## Asah1 (Acid ceramidase) in Cricetulus griseus

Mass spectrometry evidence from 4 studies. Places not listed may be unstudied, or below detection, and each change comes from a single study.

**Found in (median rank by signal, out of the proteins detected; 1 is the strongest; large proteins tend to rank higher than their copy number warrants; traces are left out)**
CHO-K1GS cells; no. 620 of 4700 (1 study)
CHO-K1 cells; no. 1100 of 4400 (3 studies, 1100 to 1200)

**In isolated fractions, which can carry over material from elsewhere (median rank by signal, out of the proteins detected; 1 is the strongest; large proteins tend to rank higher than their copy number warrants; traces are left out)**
CHO cells, culture medium; no. 290 of 1400 (1 study)

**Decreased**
stationary phase (168 h) vs exponential growth phase (96 h) — non-antibody-producing CHO-K1GS cells grown in shake-flask culture — 1.9x (n=4)